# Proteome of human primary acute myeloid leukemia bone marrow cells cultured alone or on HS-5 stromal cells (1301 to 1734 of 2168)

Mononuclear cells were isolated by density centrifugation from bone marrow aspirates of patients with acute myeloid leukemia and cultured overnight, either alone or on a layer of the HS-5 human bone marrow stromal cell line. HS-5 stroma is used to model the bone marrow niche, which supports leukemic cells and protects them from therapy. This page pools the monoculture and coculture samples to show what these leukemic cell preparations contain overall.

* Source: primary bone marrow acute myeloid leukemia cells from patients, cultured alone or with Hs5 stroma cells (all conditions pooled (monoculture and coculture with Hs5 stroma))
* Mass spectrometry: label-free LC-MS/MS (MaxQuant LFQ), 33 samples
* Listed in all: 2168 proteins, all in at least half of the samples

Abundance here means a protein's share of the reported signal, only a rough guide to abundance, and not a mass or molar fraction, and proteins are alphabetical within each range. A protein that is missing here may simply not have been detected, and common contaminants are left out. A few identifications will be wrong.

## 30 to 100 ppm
* ACAA1 [P09110]
* ACAP1 [Q15027]
* ACSF3 [Q4G176]
* ACSL4 [O60488]
* ADD3 [Q9UEY8]
* ADGRE5 [P48960]
* ADPGK [Q9BRR6]
* ADPRS [Q9NX46]
* AFG3L2 [Q9Y4W6]
* AGA [P20933]
* AGFG1 [P52594]
* AGK [Q53H12]
* ALDH1B1 [P30837]
* ALDH4A1 [P30038]
* ALDH5A1 [P51649]
* AMPD2 [Q01433]
* ANKFY1 [Q9P2R3]
* ANKRD44 [Q8N8A2]
* AP1G1 [O43747]
* AP1M1 [Q9BXS5]
* AP2A2 [O94973]
* AP2M1 [Q96CW1]
* AP3D1 [O14617]
* APOBR [Q0VD83]
* ARAP1 [Q96P48]
* ARFGAP2 [Q8N6H7]
* ARGLU1 [Q9NWB6]
* ARHGAP17 [Q68EM7]
* ARHGEF6 [Q15052]
* ARPC5L [Q9BPX5]
* ASMTL [O95671]
* ATG7 [O95352]
* ATP1B3 [P54709]
* ATP2A2 [P16615]
* ATP2A3 [Q93084]
* ATP6V1C1 [P21283]
* ATP6V1H [Q9UI12]
* BABAM2 [Q9NXR7]
* BCAT2 [O15382]
* BDH1 [Q02338]
* BPNT1 [O95861]
* BRCC3 [P46736]
* BRK1 [Q8WUW1]
* BSG [P35613]
* BST1 [Q10588]
* BTF3L4 [Q96K17]
* BTK [Q06187]
* BUD31 [P41223]
* BZW2 [Q9Y6E2]
* C11orf54 [Q9H0W9]
* C11orf68 [Q9H3H3]
* C1QBP [Q07021]
* CALU [O43852]
* CARS1 [P49589]
* CAST [P20810]
* CCDC22 [O60826]
* CCDC47 [Q96A33]
* CCDC6 [Q16204]
* CD74 [P04233]
* CD99 [P14209]
* CDK1 [P06493]
* CDK6 [Q00534]
* CGGBP1 [Q9UFW8]
* CHID1 [Q9BWS9]
* CHMP4A [Q9BY43]
* CHORDC1 [Q9UHD1]
* CHTOP [Q9Y3Y2]
* CIAPIN1 [Q6FI81]
* CISD1 [Q9NZ45]
* CKAP5 [Q14008]
* CLIC4 [Q9Y696]
* CLINT1 [Q14677]
* CMAS [Q8NFW8]
* CNP [P09543]
* COASY [Q13057]
* COPG2 [Q9UBF2]
* COPS3 [Q9UNS2]
* COPS8 [Q99627]
* COPZ1 [P61923]
* COQ9 [O75208]
* CPOX [P36551]
* CPSF1 [Q10570]
* CPSF3 [Q9UKF6]
* CPVL [Q9H3G5]
* CRLF3 [Q8IUI8]
* CSTF1 [Q05048]
* CSTF2 [P33240]
* CTBP2 [P56545]
* CUL2 [Q13617]
* CUL3 [Q13618]
* CWC15 [Q9P013]
* CYBA [P13498]
* CYFIP1 [Q7L576]
* DARS2 [Q6PI48]
* DCTN3 [O75935]
* DCTPP1 [Q9H773]
* DDX18 [Q9NVP1]
* DDX27 [Q96GQ7]
* DERA [Q9Y315]
* DHRS7 [Q9Y394]
* DNAJB11 [Q9UBS4]
* DNAJC7 [Q99615]
* DNMT1 [P26358]
* DNPH1 [O43598]
* DPF2 [Q92785]
* DPYD [Q12882]
* DR1 [Q01658]
* DRAP1 [Q14919]
* DRG1 [Q9Y295]
* DUSP23 [Q9BVJ7]
* DYNC1I2 [Q13409]
* ECHDC1 [Q9NTX5]
* EDF1 [O60869]
* EHD4 [Q9H223]
* EIF2A [Q9BY44]
* EIF2AK2 [P19525]
* ELF1 [P32519]
* EMD [P50402]
* EMG1 [Q92979]
* ENO2 [P09104]
* ENOPH1 [Q9UHY7]
* EPS15 [P42566]
* EPX [P11678]
* ESYT2 [A0FGR8]
* ETV6 [P41212]
* EXOSC10 [Q01780]
* EXOSC2 [Q13868]
* EXOSC4 [Q9NPD3]
* EXOSC6 [Q5RKV6]
* FAM120A [Q9NZB2]
* FAM136A [Q96C01]
* FECH [P22830]
* FES [P07332]
* FGD3 [Q5JSP0]
* FIP1L1 [Q6UN15]
* FKBP15 [Q5T1M5]
* FLOT1 [O75955]
* FNTA [P49354]
* FXR1 [P51114]
* GATAD2A [Q86YP4]
* GATAD2B [Q8WXI9]
* GCDH [Q92947]
* GLB1 [P16278]
* GLG1 [Q92896]
* GLIPR2 [Q9H4G4]
* GLUL [P15104]
* GLYR1 [Q49A26]
* GMDS [O60547]
* GMIP [Q9P107]
* GNG5 [P63218]
* GNPDA1 [P46926]
* GRIPAP1 [Q4V328]
* GSDMD [P57764]
* GSPT1 [P15170]
* H6PD [O95479]
* HAGH [Q16775]
* HAT1 [O14929]
* HCK [P08631]
* HDAC2 [Q92769]
* HDHD2 [Q9H0R4]
* HDHD5 [Q9BXW7]
* HIP1 [O00291]
* HK2 [P52789]
* HMGA1 [P17096]
* HSD17B12 [Q53GQ0]
* HSDL2 [Q6YN16]
* HSP90AB2P [Q58FF8]
* HTATSF1 [O43719]
* IARS2 [Q9NSE4]
* ICAM3 [P32942]
* IDH3G [P51553]
* IFI35 [P80217]
* IGF2R [P11717]
* IK [Q13123]
* IMPDH1 [P20839]
* IPO9 [Q96P70]
* ISG15 [P05161]
* ISOC1 [Q96CN7]
* ITPA [Q9BY32]
* JPT2 [Q9H910]
* KCTD12 [Q96CX2]
* KIF11 [P52732]
* KPNA2 [P52292]
* KPNA4 [O00629]
* LAMTOR5 [O43504]
* LANCL1 [O43813]
* LCP2 [Q13094]
* LETM1 [O95202]
* LIMD2 [Q9BT23]
* LMAN2 [Q12907]
* LNPEP [Q9UIQ6]
* LRRC40 [Q9H9A6]
* LSM4 [Q9Y4Z0]
* LUC7L [Q9NQ29]
* LXN [Q9BS40]
* LYN [P07948]
* LYPLAL1 [Q5VWZ2]
* LZIC [Q8WZA0]
* LZTFL1 [Q9NQ48]
* M6PR [P20645]
* MAP1S [Q66K74]
* MAP2K3 [P46734]
* MAPKAPK3 [Q16644]
* MCCC1 [Q96RQ3]
* METAP1 [P53582]
* MGST1 [P10620]
* MICAL1 [Q8TDZ2]
* MOGS [Q13724]
* MPP1 [Q00013]
* MRI1 [Q9BV20]
* MRPS22 [P82650]
* MRTO4 [Q9UKD2]
* MTCH2 [Q9Y6C9]
* MTDH [Q86UE4]
* MTREX [P42285]
* NAE1 [Q13564]
* NAXE [Q8NCW5]
* NCKAP1L [P55160]
* NCOA5 [Q9HCD5]
* NDUFA13 [Q9P0J0]
* NDUFA2 [O43678]
* NDUFA6 [P56556]
* NDUFA7 [O95182]
* NDUFA9 [Q16795]
* NDUFB9 [Q9Y6M9]
* NDUFV2 [P19404]
* NEDD8 [Q15843]
* NIBAN2 [Q96TA1]
* NIPSNAP2 [O75323]
* NIT1 [Q86X76]
* NMT1 [P30419]
* NPLOC4 [Q8TAT6]
* NPM3 [O75607]
* NRDC [O43847]
* NT5C2 [P49902]
* NTPCR [Q9BSD7]
* NUDCD1 [Q96RS6]
* NUP107 [P57740]
* NUP133 [Q8WUM0]
* NUP54 [Q7Z3B4]
* NUP58 [Q9BVL2]
* NUP62 [P37198]
* NXF1 [Q9UBU9]
* OCIAD1 [Q9NX40]
* OGFR [Q9NZT2]
* OSBP [P22059]
* OSGEP [Q9NPF4]
* P3H1 [Q32P28]
* PAPSS1 [O43252]
* PARVG [Q9HBI0]
* PBDC1 [Q9BVG4]
* PBXIP1 [Q96AQ6]
* PCCA [P05165]
* PCK2 [Q16822]
* PCM1 [Q15154]
* PCYT1A [P49585]
* PDCD10 [Q9BUL8]
* PDHX [O00330]
* PDIA5 [Q14554]
* PDLIM5 [Q96HC4]
* PDS5B [Q9NTI5]
* PECAM1 [P16284]
* PELP1 [Q8IZL8]
* PES1 [O00541]
* PGRMC1 [O00264]
* PGRMC2 [O15173]
* PIK3AP1 [Q6ZUJ8]
* PIN1 [Q13526]
* PITPNA [Q00169]
* PLAA [Q9Y263]
* PLOD3 [O60568]
* PMVK [Q15126]
* POFUT1 [Q9H488]
* POLD2 [P49005]
* POLR1C [O15160]
* POLR2A [P24928]
* POLR2B [P30876]
* POLR2C [P19387]
* POLR2H [P52434]
* PPAT [Q06203]
* PPCS [Q9HAB8]
* PPID [Q08752]
* PPIG [Q13427]
* PPP1R18 [Q6NYC8]
* PPP1R8 [Q12972]
* PPP2R2A [P63151]
* PPP4C [P60510]
* PPP5C [P53041]
* PPP6R1 [Q9UPN7]
* PPT1 [P50897]
* PRKRA [O75569]
* PRP4K [Q13523]
* PRPF4 [O43172]
* PRPS1 [P60891]
* PRPS2 [P11908]
* PSMD10 [O75832]
* PTGES2 [Q9H7Z7]
* PTPN7 [P35236]
* PYCR2 [Q96C36]
* PYGB [P11216]
* RAB1B [Q9H0U4]
* RAB27A [P51159]
* RAB2A [P61019]
* RAB3GAP2 [Q9H2M9]
* RAB5C [P51148]
* RAB8A [P61006]
* RAE1 [P78406]
* RANBP3 [Q9H6Z4]
* RASAL3 [Q86YV0]
* RBBP7 [Q16576]
* RBM10 [P98175]
* RBM12B [Q8IXT5]
* RBM15 [Q96T37]
* RBM22 [Q9NW64]
* RFC2 [P35250]
* RFC3 [P40938]
* RFC4 [P35249]
* RFLNB [Q8N5W9]
* RNF40 [O75150]
* ROCK1 [Q13464]
* RPS6KA3 [P51812]
* RRAGC/RRAGD [Q9HB90]
* RRM1 [P23921]
* RTF1 [Q92541]
* RTN4 [Q9NQC3]
* SAFB2 [Q14151]
* SAR1A [Q9NR31]
* SARS2 [Q9NP81]
* SART1 [O43290]
* SASH3 [O75995]
* SBDS [Q9Y3A5]
* SDR39U1 [Q9NRG7]
* SEC16A [O15027]
* SEC23A [Q15436]
* SEC23B [Q15437]
* SEC24D [O94855]
* SEC61B [P60468]
* SEH1L [Q96EE3]
* SELENOH [Q8IZQ5]
* SEPHS1 [P49903]
* SERPINB9 [P50453]
* SF3B4 [Q15427]
* SF3B5 [Q9BWJ5]
* SH3GL1 [Q99961]
* SH3KBP1 [Q96B97]
* SHMT1 [P34896]
* SIN3A [Q96ST3]
* SKAP2 [O75563]
* SKIC8 [Q9GZS3]
* SLC25A1 [P53007]
* SLC3A2 [P08195]
* SLK [Q9H2G2]
* SLTM [Q9NWH9]
* SMARCA2 [P51531]
* SMARCC1 [Q92922]
* SNAP23 [O00161]
* SNAP29 [O95721]
* SNCA [P37840]
* SNRPB2 [P08579]
* SNTB1 [Q13884]
* SNX27 [Q96L92]
* SPART [Q8N0X7]
* SPCS3 [P61009]
* SPRYD4 [Q8WW59]
* SQSTM1 [Q13501]
* SREK1 [Q8WXA9]
* SRP54 [P61011]
* SRPRB [Q9Y5M8]
* SRRM1 [Q8IYB3]
* SRSF5 [Q13243]
* STAG2 [Q8N3U4]
* STAT5A [P42229]
* STAT6 [P42226]
* STIM1 [Q13586]
* STK26 [Q9P289]
* STRN [O43815]
* SUMO2 [P61956]
* SUPT6H [Q7KZ85]
* TBC1D5 [Q92609]
* TBL2 [Q9Y4P3]
* TBL3 [Q12788]
* TBXAS1 [P24557]
* TEX10 [Q9NXF1]
* THOC6 [Q86W42]
* THUMPD1 [Q9NXG2]
* THYN1 [Q9P016]
* TIMM50 [Q3ZCQ8]
* TIMM8A [O60220]
* TIPRL [O75663]
* TMEM109 [Q9BVC6]
* TMEM43 [Q9BTV4]
* TNPO3 [Q9Y5L0]
* TOMM22 [Q9NS69]
* TOP2A [P11388]
* TPD52L2 [O43399]
* TRA2A [Q13595]
* TRAF3IP3 [Q9Y228]
* TSFM [P43897]
* TSTD1 [Q8NFU3]
* TTC1 [Q99614]
* TXNRD2 [Q9NNW7]
* UBE2Z [Q9H832]
* UBLCP1 [Q8WVY7]
* UBQLN1 [Q9UMX0]
* UBR4 [Q5T4S7]
* UBXN1 [Q04323]
* UBXN7 [O94888]
* UGDH [O60701]
* UMPS [P11172]
* UNC45A [Q9H3U1]
* UQCRQ [O14949]
* UROD [P06132]
* USP10 [Q14694]
* USP15 [Q9Y4E8]
* VAV1 [P15498]
* VBP1 [P61758]
* VPS13C [Q709C8]
* VPS26A [O75436]
* VPS4A [Q9UN37]
* VRK1 [Q99986]
* WASF2 [Q9Y6W5]
* WBP11 [Q9Y2W2]
* WDR12 [Q9GZL7]
* WTAP [Q15007]
* XPO7 [Q9UIA9]
* XRCC1 [P18887]
* YBX1 [P67809]
* YLPM1 [P49750]
* YY1/YY2 [P25490]
* ZC3HAV1 [Q7Z2W4]
* ZNF22 [P17026]
* ZNF326 [Q5BKZ1]
* ZPR1 [O75312]
* ZRANB2 [O95218]